**ICL1 Isocitrate lyase in Saccharomyces cerevisiae**

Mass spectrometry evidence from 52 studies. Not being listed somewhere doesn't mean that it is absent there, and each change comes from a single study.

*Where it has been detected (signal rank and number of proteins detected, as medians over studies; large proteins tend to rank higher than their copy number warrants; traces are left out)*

- meiotic cells	no. 21 of 2600 (1 study)
- colonies	no. 56 of 2500 (1 study)
- cultured cells	no. 230 of 3000 (39 studies, middle half 44 to 860)

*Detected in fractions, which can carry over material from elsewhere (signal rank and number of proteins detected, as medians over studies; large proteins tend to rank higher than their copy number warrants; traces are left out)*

- cultured cells, mitochondria	no. 280 of 3300 (2 studies, 270 to 280)

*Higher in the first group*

- stationary phase vs logarithmic phase, both in YPD medium, in Saccharomyces cerevisiae cells: 40-fold (n=2)
- two-compartment scale-down system with glucose gradients vs single well-mixed chemostat, in glucose-limited chemostat cultures of Saccharomyces cerevisiae CEN.PK113-7D: 1.6-fold (n=18)
- ubc4 deletion vs wild type, in exponentially growing Saccharomyces cerevisiae W303 cells in YEPD medium at 25 °C: 2.3-fold (n=3)
- 48 h vs 24 h of growth, wild type, in Saccharomyces cerevisiae whole-cell lysates from liquid culture: 260-fold (n=4)
- atg13 pho81 double deletion vs wild type, both under phosphate starvation, in Saccharomyces cerevisiae W303-derived yeast cells: 1.7-fold (n=3)
- desiccated and rehydrated soluble fraction vs total lysate, in clarified lysate of Saccharomyces cerevisiae BY4742 cells from log-phase culture: 2-fold (n=3)
- ethanol vs glucose as carbon source, wild type, in Saccharomyces cerevisiae cells: 450-fold (n=4)
- oleate vs glucose as carbon source, in whole cells of Saccharomyces cerevisiae strain BY4741: 64-fold (n=4)
- glucose starvation in SC medium for 20 h vs exponential growth in glucose medium, in haploid Saccharomyces cerevisiae cells grown in SCD medium: 9-fold (n=4)
- prior heat shock vs no heat shock, 1 h glucose starvation, in haploid Saccharomyces cerevisiae cells grown in SCD medium: 3.3-fold (n=4)
- prior heat shock vs no heat shock, 20 h glucose starvation, in haploid Saccharomyces cerevisiae cells grown in SCD medium: 2.6-fold (n=4)

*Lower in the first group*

- nitrogen limitation (C/N 30) vs carbon limitation, in Saccharomyces cerevisiae chemostat cultures at dilution rate 0.2 per hour: 12-fold (n=2)
- nitrogen limitation (C/N 50) vs carbon limitation, in Saccharomyces cerevisiae chemostat cultures at dilution rate 0.2 per hour: 21-fold (n=2)
- nitrogen limitation (C/N 115) vs carbon limitation, in Saccharomyces cerevisiae chemostat cultures at dilution rate 0.2 per hour: 18-fold (n=2)
- 2 h recovery vs YPE growth, wild type, in Saccharomyces cerevisiae cells: 8.8-fold (n=3)
- 10 h vs 0 h in sporulation medium, in diploid SK1 budding yeast cells: 1.6-fold (n=3)
- PMR1 deletion vs wild type, in Saccharomyces cerevisiae cells grown on synthetic minimal glucose medium for 24 h: 2.2-fold (n=3)
- atg13 deletion vs wild type, both under nitrogen starvation, in Saccharomyces cerevisiae W303-derived yeast cells: 8.3-fold (n=3)
- atg13 pho81 double deletion vs wild type, both under nitrogen starvation, in Saccharomyces cerevisiae W303-derived yeast cells: 7.9-fold (n=3)
- antimycin A vs no antimycin A, 20 h glucose starvation, in haploid Saccharomyces cerevisiae cells grown in SCD medium: 9.1-fold (n=4)
- strain YSy764 vs wild-type BY4741, both in SCG medium, in Saccharomyces cerevisiae cells: 1.6-fold (n=3)

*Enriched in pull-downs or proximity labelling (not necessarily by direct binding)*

- Hsp78-GFP pull-down vs control pull-down, in anti-GFP pull-downs from Saccharomyces cerevisiae cells grown in galactose medium: quantified only in WT Hsp78-GFP (n=4)
- Pwp2-GFP pull-down vs GFP alone, both with empty vector, in GFP-Trap pull-downs from baker's yeast cells: 2.2-fold (n=4)
- HA-Gid11 pull-down vs untagged control, cells grown on ethanol, in anti-HA pull-downs from Saccharomyces cerevisiae cells grown on ethanol: 4.3-fold (n=4)